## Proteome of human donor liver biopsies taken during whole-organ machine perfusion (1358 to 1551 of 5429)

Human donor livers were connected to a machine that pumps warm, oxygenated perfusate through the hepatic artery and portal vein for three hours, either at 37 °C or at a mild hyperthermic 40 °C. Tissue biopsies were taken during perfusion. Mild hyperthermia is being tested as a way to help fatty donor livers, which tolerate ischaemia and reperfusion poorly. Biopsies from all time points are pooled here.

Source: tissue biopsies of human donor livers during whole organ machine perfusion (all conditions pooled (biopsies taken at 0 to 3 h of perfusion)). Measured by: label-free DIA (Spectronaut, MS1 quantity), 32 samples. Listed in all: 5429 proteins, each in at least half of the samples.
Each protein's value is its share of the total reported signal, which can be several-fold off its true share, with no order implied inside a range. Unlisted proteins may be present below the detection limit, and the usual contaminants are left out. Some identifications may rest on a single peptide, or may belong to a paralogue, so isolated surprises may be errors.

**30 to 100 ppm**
Alpha-1B-glycoprotein (A1BG)
ATP-dependent translocase ABCB1 (ABCB1)
ATP-binding cassette sub-family C member 6 (ABCC6)
Acyl-coenzyme A thioesterase 9, mitochondrial (ACOT9)
1-acyl-sn-glycerol-3-phosphate acyltransferase beta (AGPAT2)
Angiotensinogen (AGT)
Aldehyde dehydrogenase family 16 member A1 (ALDH16A1)
AP-1 complex subunit mu-1 (AP1M1)
Apolipoprotein L2 (APOL2)
MICOS complex subunit MIC27 (APOOL)
Damage-control phosphatase ARMT1 (ARMT1)
Probable bifunctional dTTP/UTP pyrophosphatase/methyltransferase protein (ASMTL)
Asporin (ASPN)
V-type proton ATPase 16 kDa proteolipid subunit c (ATP6V0C)
V-type proton ATPase subunit E 1 (ATP6V1E1)
Basal cell adhesion molecule (BCAM)
Mitochondrial chaperone BCS1 (BCS1L)
Calcium/calmodulin-dependent protein kinase type II subunit delta (CAMK2D)
Caveolae-associated protein 2 (CAVIN2)
Protein CC2D2B (CC2D2B)
CD44 antigen (CD44)
Leukocyte surface antigen CD47 (CD47)
CD9 antigen (CD9)
Complement factor B (CFB)
Charged multivesicular body protein 2a (CHMP2A)
Corepressor interacting with RBPJ 1 (CIR1)
CDGSH iron-sulfur domain-containing protein 2 (CISD2)
Mitochondrial disaggregase (CLPB)
Calponin-3 (CNN3)
COP9 signalosome complex subunit 5 (COPS5)
Ketimine reductase mu-crystallin (CRYM)
Casein kinase II subunit alpha (CSNK2A1)
Cystatin-B (CSTB)
Src substrate cortactin (CTTN)
Cytochrome b-245 light chain (CYBA)
NADPH oxidase 2 (CYBB)
Cytoplasmic FMR1-interacting protein 1 (CYFIP1)
Cytochrome P450 2J2 (CYP2J2)
DAZ-associated protein 1 (DAZAP1)
Acyl-CoA-binding protein (DBI)
Probable ATP-dependent RNA helicase DDX6 (DDX6)
Dynein axonemal heavy chain 3 (DNAH3)
DnaJ homolog subfamily C member 11 (DNAJC11)
Dynamin-2 (DNM2)
Dedicator of cytokinesis protein 1 (DOCK1)
Dihydropyrimidine dehydrogenase [NADP(+)] (DPYD)
Destrin (DSTN)
Dysferlin (DYSF)
Translation initiation factor eIF2B subunit delta (EIF2B4)
Eukaryotic translation initiation factor 2 subunit 2 (EIF2S2)
Eukaryotic translation initiation factor 3 subunit J (EIF3J)
Eukaryotic translation initiation factor 3 subunit M (EIF3M)
Eukaryotic translation initiation factor 4E (EIF4E)
Neutrophil elastase (ELANE)
ELAV-like protein 1 (ELAVL1)
Gamma-enolase (ENO2)
Erlin-1 (ERLIN1)
Protein eva-1 homolog A (EVA1A)
Exosome complex component RRP43 (EXOSC8)
Constitutive coactivator of PPAR-gamma-like protein 1 (FAM120A)
rRNA 2'-O-methyltransferase fibrillarin (FBL)
Flotillin-2 (FLOT2)
Ferritin heavy chain (FTH1)
Far upstream element-binding protein 3 (FUBP3)
Trifunctional purine biosynthetic protein adenosine-3 (GART)
Glycine cleavage system H protein, mitochondrial (GCSH)
Vitamin K-dependent gamma-carboxylase (GGCX)
Glutamate dehydrogenase 2, mitochondrial (GLUD2)
GDP-mannose 4,6 dehydratase (GMDS)
Guanine nucleotide-binding protein G(i) subunit alpha-1 (GNAI1)
Guanine nucleotide-binding protein G(s) subunit alpha isoforms short (GNAS)
Gephyrin (GPHN)
Glutathione peroxidase 2 (GPX2)
Phospholipid hydroperoxide glutathione peroxidase GPX4 (GPX4)
2-hydroxyacyl-CoA lyase 1 (HACL1)
2-Hydroxyacid oxidase 2 (HAO2)
Hemoglobin subunit delta (HBD)
Host cell factor 1 (HCFC1)
Haloacid dehalogenase-like hydrolase domain-containing protein 2 (HDHD2)
Heme-binding protein 1 (HEBP1)
Beta-hexosaminidase subunit beta (HEXB)
Signal peptide peptidase (HM13)
Heme oxygenase 2 (HMOX2)
Heterogeneous nuclear ribonucleoprotein U-like protein 2 (HNRNPUL2)
3-keto-steroid reductase/17-beta-hydroxysteroid dehydrogenase 7 (HSD17B7)
Immediate early response 3-interacting protein 1 (IER3IP1)
Importin-5 (IPO5)
Junction plakoglobin (JUP)
Kelch-like protein 40 (KLHL40)
Kininogen-1 (KNG1)
Endoribonuclease LACTB2 (LACTB2)
Glutathione S-transferase LANCL1 (LANCL1)
Delta(14)-sterol reductase LBR (LBR)
Lamin-B1 (LMNB1)
Lysophospholipase-like protein 1 (LYPLAL1)
m-AAA protease-interacting protein 1, mitochondrial (MAIP1)
Dual specificity mitogen-activated protein kinase kinase 1 (MAP2K1)
Methionine--tRNA ligase, cytoplasmic (MARS1)
Methionine adenosyltransferase 2 subunit beta (MAT2B)
Matrin-3 (MATR3)
NADP-dependent malic enzyme (ME1)
Alpha-1,3-mannosyl-glycoprotein 2-beta-N-acetylglucosaminyltransferase (MGAT1)
Monoglyceride lipase (MGLL)
Methylmalonic aciduria type A protein, mitochondrial (MMAA)
Mannose-6-phosphate isomerase (MPI)
Large ribosomal subunit protein mL65 (MRPS30)
Mitochondrial carrier homolog 1 (MTCH1)
Major vault protein (MVP)
Myosin light chain kinase, smooth muscle (MYLK)
N-acetyltransferase 8 (NAT8)
BOS complex subunit NCLN (NCLN)
Protein NDRG1 (NDRG1)
NADH dehydrogenase [ubiquinone] 1 beta subcomplex subunit 11, mitochondrial (NDUFB11)
GTPase NRas (NRAS)
Nuclear transport factor 2 (NUTF2)
Ubiquitin thioesterase OTUB1 (OTUB1)
Prolyl 4-hydroxylase subunit alpha-1 (P4HA1)
Polyadenylate-binding protein 4 (PABPC4)
Protein kinase C and casein kinase substrate in neurons protein 3 (PACSIN3)
Poly [ADP-ribose] polymerase 1 (PARP1)
Protein mono-ADP-ribosyltransferase PARP9 (PARP9)
Na(+)/H(+) exchange regulatory cofactor NHE-RF3 (PDZK1)
Phosphorylase b kinase gamma catalytic chain, liver/testis isoform (PHKG2)
Phosphoinositide 3-kinase adapter protein 1 (PIK3AP1)
Perilipin-2 (PLIN2)
Phosphopantothenate--cysteine ligase (PPCS)
Prolyl endopeptidase (PREP)
Pre-mRNA-processing-splicing factor 8 (PRPF8)
Phosphoribosyl pyrophosphate synthase-associated protein 1 (PRPSAP1)
Myeloblastin (PRTN3)
Proteasome subunit beta type-6 (PSMB6)
26S proteasome non-ATPase regulatory subunit 14 (PSMD14)
Proteasome inhibitor PI31 subunit (PSMF1)
Prostaglandin E synthase 2 (PTGES2)
Queuosine 5'-phosphate N-glycosylase/hydrolase (QNG1)
Ras-related protein Rab-27A (RAB27A)
Ras-related protein Rab-33B (RAB33B)
Ras-related protein Ral-B (RALB)
RNA-binding protein Raly (RALY)
Ras-related protein Rap-1A (RAP1A)
Retinol-binding protein 1 (RBP1)
ATP-dependent DNA helicase Q1 (RECQL)
Regulator of microtubule dynamics protein 2 (RMDN2)
Regulator of microtubule dynamics protein 3 (RMDN3)
RNA-binding protein RO60 (RO60)
Protein XRP2 (RP2)
Large ribosomal subunit protein uL13 (RPL13A)
Ribosomal protein eL42-like (RPL36AL)
Small ribosomal subunit protein uS19 (RPS15)
Small ribosomal subunit protein eS24 (RPS24)
Small ribosomal subunit protein eS26 (RPS26)
Ribosomal RNA processing protein 1 homolog B (RRP1B)
Protein associated with UVRAG as autophagy enhancer (RUBCNL)
Serum amyloid A-1 protein (SAA1)
Signal peptidase complex catalytic subunit SEC11C (SEC11C)
Splicing factor 3B subunit 3 (SF3B3)
Sphingosine-1-phosphate lyase 1 (SGPL1)
SH3 domain-binding glutamic acid-rich-like protein 3 (SH3BGRL3)
Na(+)/citrate cotransporter (SLC13A5)
Solute carrier organic anion transporter family member 1B3 (SLCO1B3)
Spermine synthase (SMS)
U1 small nuclear ribonucleoprotein A (SNRPA)
Small nuclear ribonucleoprotein Sm D3 (SNRPD3)
Sorting nexin-9 (SNX9)
Spondin-1 (SPON1)
Osteopontin (SPP1)
Signal recognition particle subunit SRP54 (SRP54)
Signal recognition particle subunit SRP68 (SRP68)
Signal recognition particle receptor subunit beta (SRPRB)
Serine/arginine-rich splicing factor 2 (SRSF2)
Single-stranded DNA-binding protein, mitochondrial (SSBP1)
Stromal interaction molecule 1 (STIM1)
Serine-threonine kinase receptor-associated protein (STRAP)
Tyrosine aminotransferase (TAT)
Transducin beta-like protein 2 (TBL2)
Thimet oligopeptidase (THOP1)
Delta(14)-sterol reductase TM7SF2 (TM7SF2)
Transmembrane 9 superfamily member 4 (TM9SF4)
Dolichyl-diphosphooligosaccharide--protein glycosyltransferase subunit TMEM258 (TMEM258)
Transmembrane protein 43 (TMEM43)
Thioredoxin-related transmembrane protein 1 (TMX1)
Toll-interacting protein (TOLLIP)
Tubulin--tyrosine ligase-like protein 12 (TTLL12)
Twinfilin-2 (TWF2)
Thioredoxin domain-containing protein 17 (TXNDC17)
Thioredoxin reductase 1, cytoplasmic (TXNRD1)
Splicing factor U2AF 65 kDa subunit (U2AF2)
UDP-glucuronosyltransferase 2A3 (UGT2A3)
Uridine 5'-monophosphate synthase (UMPS)
Ubiquitin carboxyl-terminal hydrolase 44 (USP44)
Vitamin K epoxide reductase complex subunit 1 (VKORC1)
Pantetheinase (VNN1)
Vitronectin (VTN)
von Willebrand factor A domain-containing protein 8 (VWA8)